Proteins detected in a whole-body lysate of Caenorhabditis elegans (rows 1–406 of 1219)

Whole nematodes were lysed and their proteins digested and analysed by shotgun mass spectrometry. The worms came from a study of mild iron limitation and aging, in which iron availability was reduced either by silencing frataxin, a mitochondrial protein that helps build iron-sulfur clusters, or by the iron chelator bipyridine, and outcomes were compared with untreated controls. This sample pools worms from all of these conditions.

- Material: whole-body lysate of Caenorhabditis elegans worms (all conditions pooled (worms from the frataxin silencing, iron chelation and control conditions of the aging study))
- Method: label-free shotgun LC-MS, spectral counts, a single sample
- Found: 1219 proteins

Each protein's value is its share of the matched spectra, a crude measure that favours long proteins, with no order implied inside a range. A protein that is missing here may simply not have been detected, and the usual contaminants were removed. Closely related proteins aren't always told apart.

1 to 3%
vit-2 (Vitellogenin-2); vit-3 (Vitellogenin-3); vit-6 (Vitellogenin-6).

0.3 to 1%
act-2 (Actin-2); ahcy-1 (Adenosylhomocysteinase); atp-1 (ATP synthase subunit alpha, mitochondrial); atp-2 (ATP synthase subunit beta, mitochondrial); cdc-48.1 (Transitional endoplasmic reticulum ATPase homolog 1); chc-1 (Probable clathrin heavy chain 1); eef-1A.1 (Elongation factor 1-alpha); eef-2 (Elongation factor 2); enol-1 (Enolase); F46H5.3 (Probable arginine kinase F46H5.3); fasn-1 (Fatty acid synthase); gdh-1 (Glutamate dehydrogenase); hsp-1 (Heat shock protein hsp-1); hsp-110 (Heat shock protein 110); hsp-60 (Chaperonin homolog Hsp-60, mitochondrial); hsp-90 (Heat shock protein 90); pck-2 (Phosphoenolpyruvate carboxykinase); pud-2.1 (Up-regulated in Daf-2 domain-containing protein); pygl-1 (Alpha-1,4 glucan phosphorylase); rpl-4 (Large ribosomal subunit protein uL4); tba-2 (Tubulin alpha-2 chain); tbb-1 (Tubulin beta chain); tkt-1 (transketolase); tsn-1 (Staphylococcal nuclease domain-containing protein 1); unc-54 (Myosin-4); vha-12 (V-type proton ATPase subunit B 1); vha-13 (V-type proton ATPase catalytic subunit A).

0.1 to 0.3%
aars-2 (Alanine--tRNA ligase, cytoplasmic); aass-1 (Saccharopine dehydrogenase); AC3.5 (Aminopeptidase-like protein AC3.5); acaa-2 (3-ketoacyl-CoA thiolase, mitochondrial); acdh-3 (Short/branched chain specific acyl-CoA dehydrogenase, mitochondrial); acer-1 (Acetyl-CoA hydrolase); acly-1 (Probable ATP-citrate synthase); acly-2 (ATP-citrate synthase); aco-1 (Cytoplasmic aconitate hydratase); aco-2 (Probable aconitate hydratase, mitochondrial); acp-6 (Histidine phosphatase family protein); acs-13 (Long-chain-fatty-acid--CoA ligase); acs-19 (Acetyl-coenzyme A synthetase); acs-4 (long-chain-fatty-acid--CoA ligase); act-5 (Actin); adh-5 (Alcohol dehydrogenase class-3); adk-1 (Adenosine kinase); ads-1 (Alkyldihydroxyacetonephosphate synthase); adss-1 (Adenylosuccinate synthetase); aldo-1 (Fructose-bisphosphate aldolase 1); aldo-2 (Fructose-bisphosphate aldolase 2); alh-1 (Aldehyde dehydrogenase domain-containing protein); alh-12 (Aldehyde dehydrogenase domain-containing protein); alh-8 (Probable methylmalonate-semialdehyde/malonate-semialdehyde dehydrogenase [acylating], mitochondrial).
alh-9 (Putative aldehyde dehydrogenase family 7 member A1 homolog); anc-1 (Nuclear anchorage protein 1); ant-1.1 (ADP/ATP translocase); asp-1 (Aspartic protease 1); bckd-1A (2-oxoisovalerate dehydrogenase subunit alpha, mitochondrial); C02D5.4 (Glutathione S-transferase omega); C07D8.6 (NADP-dependent oxidoreductase domain-containing protein); C28H8.3 (Uncharacterized helicase C28H8.3); C32F10.8 (alanine transaminase); C36A4.4 (Probable UDP-N-acetylglucosamine pyrophosphorylase); C39D10.7 (Chitin-binding type-2 domain-containing protein); cand-1 (Cullin-associated NEDD8-dissociated protein 1); car-1 (Protein LSM14 homolog car-1); cbs-1 (Cystathionine beta-synthase cbs-1); cct-1 (T-complex protein 1 subunit alpha); cct-2 (T-complex protein 1 subunit beta); cct-3 (T-complex protein 1 subunit gamma); cct-4 (T-complex protein 1 subunit delta); cct-5 (T-complex protein 1 subunit epsilon); cct-6 (T-complex protein 1 subunit zeta); cct-7 (T-complex protein 1 subunit eta); cct-8 (T-complex protein 1 subunit theta); cdc-48.2 (Transitional endoplasmic reticulum ATPase homolog 2); CELE_F44E7.4 (Insulin-degrading enzyme).
CELE_F53F1.2 (NADP-dependent oxidoreductase domain-containing protein); CELE_T02G5.7 (Acetyl-CoA C-acetyltransferase); CELE_W07E11.1 (glutamate synthase (NADH)); CELE_W10C8.5 (arginine kinase); CELE_Y22D7AL.10 (10 kDa heat shock protein, mitochondrial); CELE_Y37E3.17 (Dimethylglycine dehydrogenase, mitochondrial); CELE_Y69A2AR.18 (F-ATPase gamma subunit); cgh-1 (ATP-dependent RNA helicase cgh-1); copa-1 (Coatomer subunit alpha); copb-2 (Probable coatomer subunit beta'); copg-1 (Probable coatomer subunit gamma); cpn-3 (Calponin-homology (CH) domain-containing protein); cpt-2 (Calponin-homology (CH) domain-containing protein); crt-1 (Calreticulin); cts-1 (Probable citrate synthase, mitochondrial); ctsa-1.1 (Serine carboxypeptidase ctsa-1.1); ctsa-2 (Carboxypeptidase); cyn-3 (Peptidyl-prolyl cis-trans isomerase 3); cyn-5 (Peptidyl-prolyl cis-trans isomerase 5); cyn-7 (Peptidyl-prolyl cis-trans isomerase 7); daf-22 (Non-specific lipid-transfer protein-like 2); dct-16 (DAF-16/FOXO Controlled, germline Tumor affecting); dhc-1 (Dynein heavy chain, cytoplasmic); dim-1 (Disorganized muscle protein 1).
dlat-1 (Dihydrolipoyllysine-residue acetyltransferase component of pyruvate dehydrogenase complex, mitochondrial); dld-1 (Dihydrolipoyl dehydrogenase, mitochondrial); dpf-5 (acylaminoacyl-peptidase); dpyd-1 (Dihydropyrimidine dehydrogenase [NADP(+)]); eat-6 (Sodium/potassium-transporting ATPase subunit alpha); ech-1.2 (Trifunctional enzyme subunit alpha, mitochondrial); eef-1B.2 (Probable elongation factor 1-beta/1-delta 2); eef-1G (Probable elongation factor 1-gamma); eel-1 (HECT-type E3 ubiquitin transferase); eif-3.B (Eukaryotic translation initiation factor 3 subunit B); enpl-1 (Endoplasmin homolog); exc-15 (NADP-dependent oxidoreductase domain-containing protein); F01G4.6 (Phosphate carrier protein, mitochondrial); F27D4.1 (Probable electron transfer flavoprotein subunit alpha, mitochondrial); F37C4.5 (Protein F37C4.5); fah-1 (Fumarylacetoacetase); fars-3 (Phenylalanine--tRNA ligase beta subunit); fbp-1 (Fructose-1,6-bisphosphatase isozyme 2); fln-1 (Calponin-homology (CH) domain-containing protein); fum-1 (Probable fumarate hydratase, mitochondrial); gars-1 (Glycine--tRNA ligase); gcn-1 (TOG domain-containing protein); gdi-1 (Rab GDP dissociation inhibitor); gldc-1 (Glycine cleavage system P protein).
glh-1 (ATP-dependent RNA helicase glh-1); gln-3 (Glutamine synthetase); glp-4 (Valine--tRNA ligase); got-2.2 (Aspartate aminotransferase); gpd-1 (Glyceraldehyde-3-phosphate dehydrogenase 1); gpd-2 (Glyceraldehyde-3-phosphate dehydrogenase 2); gsr-1 (Glutathione reductase, mitochondrial); gst-10 (Glutathione S-transferase P 10); gsy-1 (Glycogen [starch] synthase); gta-1 (Probable 4-aminobutyrate aminotransferase, mitochondrial); hach-1 (3-hydroxyisobutyryl-CoA hydrolase, mitochondrial); hacl-1 (2-hydroxyacyl-CoA lyase); hel-1 (Spliceosome RNA helicase DDX39B homolog); hpd-1 (4-hydroxyphenylpyruvate dioxygenase); hphd-1 (Hydroxyacid-oxoacid transhydrogenase, mitochondrial); hrg-11.2 (C-type LECtin); hrg-11.3 (C-type LECtin); hsp-3 (Heat shock 70 kDa protein C); hsp-6 (Heat shock protein hsp-6); icd-2 (Nascent polypeptide-associated complex subunit alpha); icl-1 (Bifunctional glyoxylate cycle protein); idh-1 (Isocitrate dehydrogenase); idha-1 (Probable isocitrate dehydrogenase [NAD] subunit alpha, mitochondrial); imb-3 (Importin N-terminal domain-containing protein).
inf-1 (Eukaryotic initiation factor 4A); ipgm-1 (2,3-bisphosphoglycerate-independent phosphoglycerate mutase); kat-1 (Acetyl-CoA acetyltransferase homolog, mitochondrial); lap-2 (Putative aminopeptidase W07G4.4); lars-1 (Leucine--tRNA ligase); lbp-6 (Fatty acid-binding protein homolog 6); lec-2 (32 kDa GBP); lec-5 (Galectin); math-33 (Ubiquitin carboxyl-terminal hydrolase 7); mcm-2 (DNA replication licensing factor MCM2); mcm-3 (DNA replication licensing factor MCM3); mdh-1 (Malate dehydrogenase, cytoplasmic); mdh-2 (Malate dehydrogenase, mitochondrial); mel-32 (Serine hydroxymethyltransferase); men-1 (Malic enzyme); mig-6 (Papilin); mmcm-1 (Probable methylmalonyl-CoA mutase, mitochondrial); myo-1 (Myosin-1); nap-1 (Nucleosome assembly protein 1-like 1); nasp-2 (Tetratricopeptide SHNi-TPR domain-containing protein); ndk-1 (Nucleoside diphosphate kinase); nep-17 (Peptidase_M13_N domain-containing protein); npa-1 (Nematode polyprotein allergen related, post-translationnally cleaved, the diverse 14.5 kDa cleavage products bind lipids and retinol (164.6 kD) (Npa-1)); nuo-5 (NADH-ubiquinone oxidoreductase 75 kDa subunit, mitochondrial).
oatr-1 (Probable ornithine aminotransferase, mitochondrial); ogdh-1 (2-oxoglutarate dehydrogenase, mitochondrial); paa-1 (Probable serine/threonine-protein phosphatase PP2A regulatory subunit); pab-1 (Polyadenylate-binding protein); pah-1 (Phenylalanine-4-hydroxylase); pam-1 (Puromycin-sensitive aminopeptidase); par-5 (14-3-3-like protein 1); pars-1 (proline--tRNA ligase); pas-1 (Proteasome subunit alpha type-6); pcca-1 (Propionyl-CoA carboxylase alpha chain, mitochondrial); pccb-1 (Propionyl-CoA carboxylase beta chain, mitochondrial); pck-1 (Phosphoenolpyruvate carboxykinase); pdha-1 (Probable pyruvate dehydrogenase E1 component subunit alpha, mitochondrial); pdi-1 (Protein disulfide-isomerase 1); pdi-2 (Protein disulfide-isomerase 2); pdi-3 (Protein disulfide-isomerase); pes-9 (Peptidase M20 dimerisation domain-containing protein); pfk-1.1 (ATP-dependent 6-phosphofructokinase 1); pgk-1 (Probable phosphoglycerate kinase); pgm-1 (phosphoglucomutase (alpha-D-glucose-1,6-bisphosphate-dependent)); pgm-2 (Phosphoglucomutase-2); pgm-3 (Phosphoacetylglucosamine mutase); phdh-1 (D-3-phosphoglycerate dehydrogenase); pmt-1 (Phosphoethanolamine N-methyltransferase 1).
pmt-2 (Phosphoethanolamine N-methyltransferase 2); pod-2 (Acetyl-CoA carboxylase); prdx-2 (Peroxiredoxin prdx-2); prmt-1 (Protein arginine N-methyltransferase 1); pud-1.2 (Up-regulated in Daf-2 domain-containing protein); pud-3 (5C820); pyk-1 (Pyruvate kinase); pyr-1 (Multifunctional protein pyr-1); rack-1 (Small ribosomal subunit protein RACK1); rml-1 (UTP--glucose-1-phosphate uridylyltransferase); rnr-1 (Ribonucleoside-diphosphate reductase large subunit); rnr-2 (Ribonucleoside-diphosphate reductase small chain); rpl-10L (Large ribosomal subunit protein uL16); rpl-11.1 (Large ribosomal subunit protein uL5A); rpl-13 (Large ribosomal subunit protein eL13); rpl-15 (Large ribosomal subunit protein eL15); rpl-18A (Large ribosomal subunit protein eL20); rpl-23 (Large ribosomal subunit protein uL14); rpl-3 (Large ribosomal subunit protein uL3); rpl-5 (Large ribosomal subunit protein uL18); rpl-6 (Large ribosomal subunit protein eL6); rpl-7 (Large ribosomal subunit protein uL30); rpl-7A (Large ribosomal subunit protein eL8); rpl-8 (Large ribosomal subunit protein uL2).
rplp-0 (Large ribosomal subunit protein uL10); rpn-1 (26S proteasome non-ATPase regulatory subunit 2); rpn-2 (26S proteasome non-ATPase regulatory subunit 1); rpn-3 (26S proteasome non-ATPase regulatory subunit 3); rps-0 (Small ribosomal subunit protein uS2); rps-10 (Plectin/eS10 N-terminal domain-containing protein); rps-12 (Small ribosomal subunit protein eS12); rps-13 (Small ribosomal subunit protein uS15); rps-15a (Ribosomal Protein, Small subunit); rps-16 (Small ribosomal subunit protein uS9); rps-18 (Small ribosomal subunit protein uS13); rps-19 (Small ribosomal subunit protein eS19); rps-2 (Small ribosomal subunit protein uS5); rps-24 (Small ribosomal subunit protein eS24); rps-3 (Small ribosomal subunit protein uS3); rps-3A (Small ribosomal subunit protein eS1); rps-4 (Small ribosomal subunit protein eS4); rps-5 (Small ribosomal subunit protein uS7); rps-6 (Small ribosomal subunit protein eS6); rps-7 (Small ribosomal subunit protein eS7); rps-8 (Small ribosomal subunit protein eS8); rps-9 (Small ribosomal subunit protein uS4); rpt-1 (26S proteasome regulatory subunit 7); rpt-2 (Probable 26S proteasome regulatory subunit 4).
rpt-4 (Probable 26S proteasome regulatory subunit 10B); rpt-5 (26S protease regulatory subunit 6A); rpt-6 (26S proteasome regulatory subunit 8); sams-1 (Probable S-adenosylmethionine synthase 1); sars-1 (Probable serine--tRNA ligase, cytoplasmic); sca-1 (Calcium-transporting ATPase); sec-23 (Protein transport protein SEC23); sec-24.1 (Protein transport protein Sec24C); sip-1 (Stress-induced protein 1); spc-1 (Spectrin alpha chain); ssb-1 (Lupus La protein); T25B9.9 (6-phosphogluconate dehydrogenase, decarboxylating); tald-1 (Transaldolase); tct-1 (Translationally-controlled tumor protein homolog); tpi-1 (Triosephosphate isomerase); uba-1 (E1 ubiquitin-activating enzyme); ucr-1 (Cytochrome b-c1 complex subunit 1, mitochondrial); uggt-1 (UDP-Glucose Glycoprotein glucosylTransferase); ugt-22 (UDP-glucuronosyltransferase); ugt-62 (UDP-glucuronosyltransferase); usp-14 (Ubiquitin carboxyl-terminal hydrolase 14); vdac-1 (Probable voltage-dependent anion-selective channel); vgln-1 (K Homology domain-containing protein); vha-11 (V-type proton ATPase subunit C).
vha-15 (Probable V-type proton ATPase subunit H 2); vha-8 (V-type proton ATPase subunit E); vit-1 (Vitellogenin-1); vit-4 (Vitellogenin-4); vit-5 (Vitellogenin-5); wago-1 (Argonaute protein wago-1); wars-1 (Tryptophan--tRNA ligase, cytoplasmic).

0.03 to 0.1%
aagr-2 (P-type domain-containing protein); aagr-3 (Glucosidase II subunit alpha); abce-1 (ABC transporter, class E); acdh-12 (Very long-chain specific acyl-CoA dehydrogenase, mitochondrial); adh-1 (Alcohol dehydrogenase 1); adsl-1 (Adenylosuccinate lyase); alh-6 (Multifunctional fusion protein); alx-1 (Apoptosis-linked gene 2-interacting protein X 1); app-1 (Xaa-Pro aminopeptidase app-1); ard-1 (3-hydroxyacyl-CoA dehydrogenase type-2); asp-4 (Aspartic protease 4); asp-6 (Aspartic protease 6); atln-1 (GB1/RHD3-type G domain-containing protein); atp-3 (Oligomycin sensitivity conferral protein); atp-5 (ATP synthase subunit d, mitochondrial); bckd-1b (2-oxoisovalerate dehydrogenase subunit beta, mitochondrial); C05D11.1 (Uncharacterized protein C05D11.1); CELE_K07E3.4 (formate--tetrahydrofolate ligase); CELE_K12C11.1 (Xaa-Pro dipeptidase); CELE_T13F3.6 (T20D4.11-like domain-containing protein); CELE_T19B10.2 (DUF19 domain-containing protein); CELE_Y39G8B.1 (NADP-dependent oxidoreductase domain-containing protein); CELE_ZK1320.9 (Acetyl-CoA hydrolase); cey-2 (CSD domain-containing protein).
copb-1 (Coatomer subunit beta); cpl-1 (Cathepsin L-like); ctps-1 (CTP synthase); cysl-2 (Bifunctional L-3-cyanoalanine synthase/cysteine synthase); dhs-12 (NAD(P)-binding protein); dnpp-1 (Aspartyl aminopeptidase); dpt-1 (Dipeptidyl peptidase 3); ech-6 (Probable enoyl-CoA hydratase, mitochondrial); ech-7 (Probable enoyl-CoA hydratase, mitochondrial); eftu-2 (Tr-type G domain-containing protein); egl-45 (Eukaryotic translation initiation factor 3 subunit A); etfb-1 (Electron transfer flavoprotein subunit beta); F53E2.2 (Actin-depolymerizing factor 1, isoforms a/b); fkb-2 (peptidylprolyl isomerase); fkb-5 (peptidylprolyl isomerase); fkb-6 (peptidylprolyl isomerase); gcst-1 (Aminomethyltransferase); gmpr-1 (GMP reductase); got-1.2 (Aspartate aminotransferase, cytoplasmic); gpi-1 (Glucose-6-phosphate isomerase); gsp-1 (Serine/threonine-protein phosphatase PP1-alpha); gspd-1 (Glucose-6-phosphate 1-dehydrogenase); gst-1 (Glutathione S-transferase P); gst-27 (glutathione transferase).
hrpr-1 (RRM domain-containing protein); iars-1 (Isoleucine--tRNA ligase, cytoplasmic); ifg-1 (MIF4G domain-containing protein); imb-1 (Importin N-terminal domain-containing protein); irg-7 (Protein irg-7); lbp-2 (Fatty acid-binding protein homolog 2); ldp-1 (Lipid droplet localized protein); lec-1 (32 kDa beta-galactoside-binding lectin); lev-11 (Tropomyosin isoforms a/b/d/f); mccc-2 (Probable methylcrotonoyl-CoA carboxylase beta chain, mitochondrial); mcm-4 (DNA replication licensing factor mcm-4); mcm-5 (DNA replication licensing factor mcm-5); myo-2 (Myosin-2); nduf-9 (NADH dehydrogenase [ubiquinone] 1 alpha subcomplex subunit 9, mitochondrial); nex-1 (Annexin); nmt-1 (Probable glycylpeptide N-tetradecanoyltransferase); nmy-1 (Myosin-11); nmy-2 (Myosin-11); npp-21 (TPR_MLP1_2 domain-containing protein); npp-9 (Nuclear Pore complex Protein); nuo-4 (NADH dehydrogenase [ubiquinone] 1 alpha subcomplex subunit 10, mitochondrial); ogdh-2 (Probable 2-oxoadipate dehydrogenase complex component E1 homolog); ola-1 (Obg-like ATPase 1); pas-2 (Proteasome subunit alpha type-2).
pas-4 (Proteasome subunit alpha type-7); pbs-3 (Proteasome subunit beta type-3); pbs-4 (Proteasome subunit beta type-2); pbs-7 (Proteasome subunit beta); pdhb-1 (Pyruvate dehydrogenase E1 component subunit beta, mitochondrial); pfn-1 (Profilin-1); pud-4 (Up-regulated in Daf-2 domain-containing protein); pyc-1 (Pyruvate carboxylase 1); pyp-1 (Inorganic pyrophosphatase 1); qars-1 (Probable glutamine--tRNA ligase); rab-1 (RAB family); rab-7 (Ras-related protein Rab-7a); ran-1 (GTP-binding nuclear protein ran-1); ret-1 (Reticulon-like protein); rme-1 (Dynamin-type G domain-containing protein); rod-1 (Kinetochore-associated protein rod-1); rpl-10a (Large ribosomal subunit protein uL1); rpl-18 (Large ribosomal subunit protein eL18); rpl-19 (Large ribosomal subunit protein eL19); rpl-22 (Large ribosomal subunit protein eL22); rpl-24 (Large ribosomal subunit protein eL24); rpl-27 (Large ribosomal subunit protein eL27); rpl-32 (60S ribosomal protein L32); rpl-36 (Large ribosomal subunit protein eL36).
rplp-2.1 (Large ribosomal subunit protein P2); rpn-11 (26S proteasome non-ATPase regulatory subunit 14); rpn-5 (PCI domain-containing protein); rpn-6.1 (Probable 26S proteasome regulatory subunit rpn-6.1); rpn-8 (26S proteasome non-ATPase regulatory subunit 7); rpn-9 (26S proteasome non-ATPase regulatory subunit 13); rps-11 (Small ribosomal subunit protein uS17); rps-15 (Small ribosomal subunit protein uS19); rps-20 (Small ribosomal subunit protein uS10); rps-21 (Small ribosomal subunit protein eS21); rpt-3 (Probable 26S proteasome regulatory subunit 6B); sdha-1 (Succinate dehydrogenase [ubiquinone] flavoprotein subunit, mitochondrial); sgt-1 (SGTA homodimerisation domain-containing protein); sqv-4 (UDP-glucose 6-dehydrogenase); suca-1 (Succinate--CoA ligase [ADP-forming] subunit beta, mitochondrial); sucg-1 (Succinate--CoA ligase [GDP-forming] subunit beta, mitochondrial); sur-5 (Acetoacetyl-CoA synthetase); T26C12.1 (2-hydroxyacyl-CoA lyase 2); tars-1 (Threonine--tRNA ligase, cytoplasmic); tpp-2 (Tripeptidyl-peptidase 2); ufd-3 (Ubiquitin fusion degradation protein 3 homolog); ugt-61 (UDP-glucuronosyltransferase); unc-108 (Ras-related protein Rab-2); unc-116 (Kinesin heavy chain).
unc-22 (Twitchin); upb-1 (Beta-ureidopropionase); usp-4 (Ubiquitin carboxyl-terminal hydrolase); vha-14 (V-type proton ATPase subunit D); vha-9 (Probable V-type proton ATPase subunit F); xpo-1 (Importin N-terminal domain-containing protein); xpo-2 (Exportin-2); ZC434.8 (Probable arginine kinase ZC434.8); ZK1307.1 (Uncharacterized protein ZK1307.1).

Vitellogenins, the yolk proteins made in the intestine of adult hermaphrodites and passed to oocytes, lead the list, which points to reproductive adults. Body-wall muscle myosin (unc-54), mitochondrial ATP synthase subunits, translation factors and chaperones such as hsp-90 and hsp-1 also rank high, as expected for a whole animal.